**Vitis vinifera PCI domain-containing protein (VIT_02s0012g02660)**

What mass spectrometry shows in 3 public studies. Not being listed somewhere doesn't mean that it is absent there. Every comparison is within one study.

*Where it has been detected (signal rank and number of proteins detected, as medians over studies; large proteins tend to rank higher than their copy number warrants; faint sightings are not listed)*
berry skin (Vitis vinifera with Vitis labrusca); rank 380 of 820 (1 study)
berry skin; rank 460 of 1000 (1 study)
berry skin (Vitis vinifera with Vitis berlandieri with Vitis riparia); rank 480 of 1000 (1 study)
berry mesocarp; rank 800 of 1400 (1 study)
leaf (Vitis vinifera with Grapevine red blotch virus); rank 2100 of 3000 (1 study)
leaf petiole; rank 2700 of 3900 (1 study)

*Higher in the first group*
post-veraison vs pre-veraison — berry mesocarp of Niagara Rosada grapevine — 1.6x (n=3)